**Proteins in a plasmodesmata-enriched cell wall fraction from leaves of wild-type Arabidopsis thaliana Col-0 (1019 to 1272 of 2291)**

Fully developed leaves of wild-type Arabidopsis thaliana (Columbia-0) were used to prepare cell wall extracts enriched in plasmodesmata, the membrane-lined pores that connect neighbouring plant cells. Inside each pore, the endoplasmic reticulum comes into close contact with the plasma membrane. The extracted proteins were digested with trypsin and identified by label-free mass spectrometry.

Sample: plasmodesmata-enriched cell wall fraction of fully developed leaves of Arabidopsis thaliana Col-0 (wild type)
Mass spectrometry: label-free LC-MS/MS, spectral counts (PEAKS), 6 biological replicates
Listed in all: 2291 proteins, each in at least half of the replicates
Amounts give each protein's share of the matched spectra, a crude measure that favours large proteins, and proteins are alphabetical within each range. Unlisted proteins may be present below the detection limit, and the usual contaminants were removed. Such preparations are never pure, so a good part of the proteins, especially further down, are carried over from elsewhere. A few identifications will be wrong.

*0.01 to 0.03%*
Gene,Protein,Annotated in
ADH2,Alcohol dehydrogenase class-3,cytoplasm
ADNT1,Mitochondrial adenine nucleotide transporter ADNT1,mitochondrion
AGP31,Non-classical arabinogalactan protein 31,secreted and cell wall
AHL14,AT-hook motif nuclear-localized protein 14,nucleus
ALAAT1,"Alanine aminotransferase 1, mitochondrial",mitochondrion
AOC2,"Allene oxide cyclase 2, chloroplastic",plastid and chloroplast
AOC3,"Allene oxide cyclase 3, chloroplastic",plastid and chloroplast
ARGAH2,"Arginase 2, chloroplastic/mitochondrial",mitochondrion and plastid
AT1G06460.1,alpha-crystallin domain 32.1,
AT1G17100.1,SOUL heme-binding family protein,
At1g26550,FKBP-like peptidyl-prolyl cis-trans isomerase family protein,
At1g29320,Transducin/WD40 repeat-like superfamily protein,
At1g29880,"Glycine--tRNA ligase, mitochondrial 1",mitochondrion and cytoplasm
At1g32220,"Uncharacterized protein At1g32220, chloroplastic",plastid and chloroplast
AT1G36390.1,Co-chaperone GrpE family protein,
At1g42440,FUNCTIONS IN: molecular_function unknown,
At1g48100,Polygalacturonase At1g48100,secreted and cell wall
At1g54790,GDSL esterase/lipase At1g54790,secreted
At1g62780,unknown protein,
At1g63310,unknown protein,
At1g67750,Probable pectate lyase 5,
At1g70280,NHL domain-containing protein,
AT1G70770.1,"Protein of unknown function DUF2359, transmembrane",
At1g75040,Pathogenesis-related protein 5,secreted and extracellular space
At2g02050,NADH dehydrogenase [ubiquinone] 1 beta subcomplex subunit 7,mitochondrion
At2g03510,SPFH/Band 7/PHB domain-containing membrane-associated protein family,
At2g18110,Elongation factor 1-delta 2,
At2g20760,Clathrin light chain 1,cytoplasmic vesicle membrane and membrane
At2g21530,SMAD/FHA domain-containing protein,
At2g34460,"Uncharacterized protein At2g34460, chloroplastic",plastid and chloroplast
At2g36145,unknown protein,
At2g37660,"Uncharacterized protein At2g37660, chloroplastic",plastid and chloroplast
At2g38770,P-loop containing nucleoside triphosphate hydrolases superfamily protein,
At2g40660,"Nucleic acid-binding, OB-fold-like protein",
At3g02730,"Thioredoxin F1, chloroplastic",plastid and chloroplast
At3g05730,Defensin-like protein 205,secreted
At3g06035,Uncharacterized GPI-anchored protein At3g06035,cell membrane
AT3G08030,"Protein of unknown function, DUF642",
AT3G13060,evolutionarily conserved C-terminal region 5,
At3g13224,RNA-binding (RRM/RBD/RNP motifs) family protein,
At3g26960,Pollen Ole e 1 allergen and extensin family protein,
AT3G49990.1,unknown protein,
At3g51050,FG-GAP repeat-containing protein,
At3g53950,glyoxal oxidase-related protein,
AT3G53990.1,Adenine nucleotide alpha hydrolases-like superfamily protein,
At3g62530,ARM repeat superfamily protein,
At3g62820,Plant invertase/pectin methylesterase inhibitor superfamily protein,
At4g01985,unknown protein,
At4g02580,"NADH dehydrogenase [ubiquinone] flavoprotein 2, mitochondrial",mitochondrion
At4g12390,pectin methylesterase inhibitor 1,
At4g12830,alpha/beta-Hydrolases superfamily protein,
At4g12980,Cytochrome b561 and DOMON domain-containing protein At4g12980,membrane
At4g13200,"Uncharacterized protein At4g13200, chloroplastic",plastid and chloroplast
At4g15545,Uncharacterized protein At4g15545,
At4g17560,Large ribosomal subunit protein bL19cz,plastid and chloroplast
At4g18970,GDSL esterase/lipase At4g18970,secreted
AT4G21660,proline-rich spliceosome-associated (PSP) family protein,
At4g22670,FAM10 family protein At4g22670,
AT4G23820.1,Pectin lyase-like superfamily protein,
At4g31530,NAD(P)-binding Rossmann-fold superfamily protein,
At4g36500,unknown protein,
At4g37300,maternal effect embryo arrest 59,
AT5G05210,Surfeit locus protein 6,
At5g06060,Tropinone reductase homolog At5g06060,
At5g06290,"2-Cys peroxiredoxin BAS1-like, chloroplastic",plastid and chloroplast
At5g07820,Plant calmodulin-binding protein-related,
At5g18970,AWPM-19-like family protein,
At5g19580,glyoxal oxidase-related protein,
AT5G22040,unknown protein,
At5g22860,Serine carboxypeptidase S28 family protein,
At5g24490,"30S ribosomal protein, putative",
At5g34940,Heparanase-like protein 3,lysosome and secreted
At5g38980,unknown protein,
At5g39570,Uncharacterized protein At5g39570,
At5g41050,Pollen Ole e 1 allergen and extensin family protein,
AT5G43960.1,Nuclear transport factor 2 (NTF2) family protein with RNA binding (RRM-RBD-RNP motifs) domain,
AT5G46840.1,RNA-binding (RRM/RBD/RNP motifs) family protein,
At5g48790,Domain of unknown function (DUF1995),
At5g61660,glycine-rich protein,
AT5G66920.1,SKU5 similar 17,
ATJ6,Chaperone protein dnaJ 6,nucleus
BAM3,"Beta-amylase 3, chloroplastic",plastid and chloroplast
BGLU40,Beta-glucosidase 40,
BRN1,RNA-binding protein BRN1,cytoplasm
BTR1,Protein BTR1,cytoplasm
CBSX2,"CBS domain-containing protein CBSX2, chloroplastic",plastid and chloroplast
CCB1,"Protein COFACTOR ASSEMBLY OF COMPLEX C SUBUNIT B CCB1, chloroplastic",plastid and chloroplast
CCT6B,T-complex protein 1 subunit zeta 2,cytoplasm
CCT7,T-complex protein 1 subunit eta,cytoplasm
CCT8,T-complex protein 1 subunit theta,cytoplasm
CHC1,Clathrin heavy chain 1,cytoplasmic vesicle membrane and membrane
CHLH,"Magnesium-chelatase subunit ChlH, chloroplastic",plastid and chloroplast
CIP1,COP1-interactive protein 1,cell membrane and cytoplasm
CLB,Calcium-dependent lipid-binding protein,nucleus
CLC2,Clathrin light chain 2,cell membrane and cytoplasmic vesicle membrane
CLPB4,"Chaperone protein ClpB4, mitochondrial",mitochondrion
CLPR2,"ATP-dependent Clp protease proteolytic subunit-related protein 2, chloroplastic",plastid and chloroplast
CLPR4,"ATP-dependent Clp protease proteolytic subunit-related protein 4, chloroplastic",plastid and chloroplast
CML12,Calmodulin-like protein 12,
CML13,Probable calcium-binding protein CML13,
COX6B-1,Cytochrome c oxidase subunit 6b-1,mitochondrion
CP12-1,"Calvin cycle protein CP12-1, chloroplastic",plastid and chloroplast
CP29A,"29 kDa ribonucleoprotein, chloroplastic",plastid and chloroplast
CP31B,"RNA-binding protein CP31B, chloroplastic",plastid and chloroplast
CPN10-2,"10 kDa chaperonin 2, chloroplastic",plastid and chloroplast
CPSF30,30-kDa cleavage and polyadenylation specificity factor 30,nucleus and cytoplasm
CRK9,Putative cysteine-rich receptor-like protein kinase 9,secreted
CRT1,Calreticulin-1,endoplasmic reticulum
CSY4,"Citrate synthase 4, mitochondrial",mitochondrion
CTN,Splicing factor Cactin,nucleus
CYP37,"Peptidyl-prolyl cis-trans isomerase CYP37, chloroplastic",plastid and chloroplast
CYSC1,"Bifunctional L-3-cyanoalanine synthase/cysteine synthase C1, mitochondrial",mitochondrion
CYTB5-D,Cytochrome B5 isoform D,endoplasmic reticulum
DAP,"LL-diaminopimelate aminotransferase, chloroplastic",plastid and chloroplast
DEK2,DEK domain-containing chromatin-associated protein 2,nucleus and nucleolus
DIR20,Dirigent protein 20,secreted and extracellular space
EBP1,ERBB-3 BINDING PROTEIN 1,nucleus
EIF4G,Eukaryotic translation initiation factor 4G,
ENODL1,Early nodulin-like protein 1,cell membrane
EXA1,Protein ESSENTIAL FOR POTEXVIRUS ACCUMULATION 1,cytoplasm and cytosol
EXL3,Protein EXORDIUM-like 3,secreted and extracellular space
EXPB1,Expansin-B1,secreted and cell wall
FAD-OXR,Berberine bridge enzyme-like 22,secreted and cell wall
FAX3,"Protein FATTY ACID EXPORT 3, chloroplastic",plastid and chloroplast
FIPS5,FIP1[V]-like protein,nucleus
FKBP19,"Peptidyl-prolyl cis-trans isomerase FKBP19, chloroplastic",plastid and chloroplast
FKBP53,Peptidyl-prolyl cis-trans isomerase FKBP53,nucleus
FLA15,Fasciclin-like arabinogalactan protein 15,secreted
FLN1,"Fructokinase-like 1, chloroplastic",plastid and chloroplast
FLU,"Protein FLUORESCENT IN BLUE LIGHT, chloroplastic",plastid and chloroplast
FRO1,"NADH dehydrogenase [ubiquinone] iron-sulfur protein 4, mitochondrial",mitochondrion
FSD2,"Superoxide dismutase [Fe] 2, chloroplastic",plastid and chloroplast
FTSHI1,"Probable inactive ATP-dependent zinc metalloprotease FTSHI 1, chloroplastic",plastid and chloroplast
FUC1,Alpha-L-fucosidase 1,secreted and extracellular space
GBF1,G-box-binding factor 1,nucleus
GDH1,Glutamate dehydrogenase 1,
GDPDL4,Glycerophosphodiester phosphodiesterase GDPDL4,cell membrane
GPX1,"Phospholipid hydroperoxide glutathione peroxidase 1, chloroplastic",plastid and chloroplast
GSTF9,Glutathione S-transferase F9,cytoplasm and cytosol
GSTL3,Glutathione S-transferase L3,cytoplasm and cytosol
HSP70-15,Heat shock 70 kDa protein 15,cytoplasm and nucleus
HSP70-4,Heat shock 70 kDa protein 4,cytoplasm and cytosol
HTD1,Protein HEAT STRESS TOLERANT DWD 1,
HTR2,Histone H3.1,nucleus and chromosome
IIL1,"3-isopropylmalate dehydratase large subunit, chloroplastic",plastid and chloroplast
IMPA1,Importin subunit alpha-1,nucleus
IPS1,Inositol-3-phosphate synthase isozyme 1,cytoplasm and cytosol
IQD31,Protein IQ-DOMAIN 31,nucleus and cytoplasm
KAS1,"3-oxoacyl-[acyl-carrier-protein] synthase I, chloroplastic",plastid and chloroplast
KEA1,"K(+) efflux antiporter 1, chloroplastic",plastid and chloroplast
LIL3.2,"Light-harvesting complex-like protein 3 isotype 2, chloroplastic",plastid and chloroplast
LIS,U4/U6 small nuclear ribonucleoprotein PRP4-like protein,nucleus
LSM4,Sm-like protein LSM4,cytoplasm and nucleus
MDAR5,"Monodehydroascorbate reductase, chloroplastic/mitochondrial",plastid and chloroplast
Mge2,"GrpE protein homolog 2, mitochondrial",mitochondrion
MS2,5-methyltetrahydropteroyltriglutamate--homocysteine methyltransferase 2,cytoplasm and cytosol
MSI5,WD-40 repeat-containing protein MSI5,nucleus
MURE,"UDP-N-acetylmuramoyl-L-alanyl-D-glutamate--2,6-diaminopimelate ligase MurE homolog, chloroplastic",plastid and chloroplast
NAD7,NADH dehydrogenase [ubiquinone] iron-sulfur protein 2,mitochondrion
ndhI,"NAD(P)H-quinone oxidoreductase subunit I, chloroplastic",plastid and chloroplast
ndhU,"NAD(P)H-quinone oxidoreductase subunit U, chloroplastic",plastid and chloroplast
NDK1,Nucleoside diphosphate kinase 1,peroxisome and nucleus
NHL12,NDR1/HIN1-like protein 12,cell membrane
NOC3,Nucleolar complex-associated protein 3,nucleus and nucleolus
NOP5-1,Probable nucleolar protein 5-1,nucleus and nucleolus
NRPB3,"DNA-directed RNA polymerases II, IV and V subunit 3",nucleus
NRPB5A,DNA-directed RNA polymerases II and IV subunit 5A,nucleus
OHP2,"Light-harvesting complex-like protein OHP2, chloroplastic",plastid and chloroplast
OOP,"Organellar oligopeptidase A, chloroplastic/mitochondrial",mitochondrion and plastid
OST48,Dolichyl-diphosphooligosaccharide--protein glycosyltransferase 48 kDa subunit,endoplasmic reticulum
P5CSA,Delta-1-pyrroline-5-carboxylate synthase A,
PAD1,Proteasome subunit alpha type-7-A,cytoplasm and nucleus
PAE11,Pectin acetylesterase 11,secreted and cell wall
PAP12,"Probable plastid-lipid-associated protein 12, chloroplastic",plastid and chloroplast
PBB1,Proteasome subunit beta type-7-A,cytoplasm and nucleus
PDIL2-1,Protein disulfide-isomerase like 2-1,endoplasmic reticulum
PDLP3,Plasmodesmata-located protein 3,cell membrane and cell junction
PDP3,PWWP domain-containing protein 3,nucleus
PHIP1,Phragmoplastin interacting protein 1,nucleus and cell membrane
PHOX4,Protein PHOX4,
PIP1-5,Probable aquaporin PIP1-5,cell membrane
PIP2-3,Aquaporin PIP2-3,cell membrane
PMD2,Peroxisomal and mitochondrial division factor 2,mitochondrion
PNSB1,"Photosynthetic NDH subunit of subcomplex B 1, chloroplastic",plastid and chloroplast
PNSL4,"Photosynthetic NDH subunit of lumenal location 4, chloroplastic",plastid and chloroplast
PPD6,"PsbP domain-containing protein 6, chloroplastic",plastid and chloroplast
PPL1,"PsbP-like protein 1, chloroplastic",plastid and chloroplast
PRP4,Proline-rich protein 4,secreted and cell wall
PRP40A,Pre-mRNA-processing protein 40A,nucleus
PRXIIF,"Peroxiredoxin-2F, mitochondrial",mitochondrion
PSA3,"Photosystem I assembly factor PSA3, chloroplastic",plastid and chloroplast
PSAE1,"Photosystem I reaction center subunit IV A, chloroplastic",plastid and chloroplast
PSB28,"Photosystem II reaction center PSB28 protein, chloroplastic",plastid and chloroplast
PTAC14,Protein PLASTID TRANSCRIPTIONALLY ACTIVE 14,plastid and chloroplast
PTAC2,"Pentatricopeptide repeat-containing protein At1g74850, chloroplastic",plastid and chloroplast
PTAC5,"Protein disulfide isomerase pTAC5, chloroplastic",plastid and chloroplast
PUX10,Plant UBX domain-containing protein 10,
PYG7,"Tetratricopeptide repeat domain-containing protein PYG7, chloroplastic",plastid and chloroplast
RABD2C,Ras-related protein RABD2c,cell membrane and Golgi
RABH1B,Ras-related protein RABH1b,Golgi and cytoplasm
RAE1,Protein RAE1,nucleus and nuclear pore complex
RD29A,Low-temperature-induced 78 kDa protein,cytoplasm
RDM16,Protein RDM16,nucleus and nucleoplasm
RH14,DEAD-box ATP-dependent RNA helicase 14,nucleus
RH51,DEAD-box ATP-dependent RNA helicase 51,
RHM1,"Trifunctional UDP-glucose 4,6-dehydratase/UDP-4-keto-6-deoxy-D-glucose 3,5-epimerase/UDP-4-keto-L-rhamnose-reductase RHM1",cytoplasm and cytosol
RIDA,"Reactive Intermediate Deaminase A, chloroplastic",plastid and chloroplast
RNU1,U1 small nuclear ribonucleoprotein 70 kDa,nucleus and nucleoplasm
ROS1,DNA glycosylase/AP lyase ROS1,nucleus and nucleolus
RP1,"Pyruvate, phosphate dikinase regulatory protein 1, chloroplastic",plastid and chloroplast
RPE,"Ribulose-5-phosphate-3-epimerase, chloroplastic",plastid and chloroplast
RPH1,"Protein RESISTANCE TO PHYTOPHTHORA 1, chloroplastic",plastid and chloroplast
RPL28C,Large ribosomal subunit protein eL28y,
RPL31A/RPL31B/RPL31C,Large ribosomal subunit protein eL31z,
RPL39A,Large ribosomal subunit protein eL39z/eL39x,
RPL7A,Large ribosomal subunit protein uL30z,
RPN12A,26S proteasome non-ATPase regulatory subunit 8 homolog A,
RPN7,26S proteasome non-ATPase regulatory subunit 6 homolog,
RPS14C,Small ribosomal subunit protein uS11x,cytoplasm
RPS19C,Small ribosomal subunit protein eS19x,
RPS24B,Small ribosomal subunit protein eS24y,
RPS6A,Small ribosomal subunit protein eS6z,
RPT1A,26S proteasome regulatory subunit 7 homolog A,cytoplasm and nucleus
RPT5A,26S proteasome regulatory subunit 6A homolog A,cytoplasm and nucleus
RZ1C,Glycine-rich RNA-binding protein RZ1C,nucleus
SAM1,S-adenosylmethionine synthase 1,cytoplasm
SBT2.2,Subtilisin-like protease SBT2.2,secreted
SBT2.3,Subtilisin-like protease SBT2.3,secreted
SEC31B,Protein transport protein SEC31 homolog B,Golgi and endoplasmic reticulum
SKP1A,SKP1-like protein 1A,nucleus and cytoplasm
SMD1B,Small nuclear ribonucleoprotein SmD1b,nucleus and nucleolus
SPT16,FACT complex subunit SPT16,nucleus and chromosome
SR34A,Serine/arginine-rich splicing factor SR34A,nucleus and nucleoplasm
SS3,"Starch synthase 3, chloroplastic/amyloplastic",plastid and chloroplast
STR10,Rhodanese-like domain-containing protein 10,membrane
SVR3,"Putative elongation factor TypA-like SVR3, chloroplastic",plastid and chloroplast
SWEET11,Bidirectional sugar transporter SWEET11,cell membrane
TATA,"Sec-independent protein translocase protein TATA, chloroplastic",plastid and chloroplast
THFS,Formate--tetrahydrofolate ligase,
TIF3A1,Eukaryotic translation initiation factor 3 subunit A,cytoplasm
TIF3C1,Eukaryotic translation initiation factor 3 subunit C,cytoplasm
TIG,"Trigger factor-like protein TIG, Chloroplastic",plastid and chloroplast
TIP1-1,Aquaporin TIP1-1,vacuole
TRXM2,"Thioredoxin M2, chloroplastic",plastid and chloroplast
UCR1-2,"Cytochrome b-c1 complex subunit Rieske-2, mitochondrial",mitochondrion
UPF3,Regulator of nonsense transcripts UPF3,nucleus and nucleolus
UVR8,Ultraviolet-B receptor UVR8,nucleus and cytoplasm
VHA-B3/VHA-B1,V-type proton ATPase subunit B3,vacuole
VHA-D,V-type proton ATPase subunit D,vacuole
VHA-d1,V-type proton ATPase subunit d1,vacuole
VHA-H,V-type proton ATPase subunit H,vacuole
WEB1,Protein WEAK CHLOROPLAST MOVEMENT UNDER BLUE LIGHT 1,cytoplasm
XYLA,Xylose isomerase,
YAO,U3 snoRNP-associated protein-like YAO,nucleus and nucleolus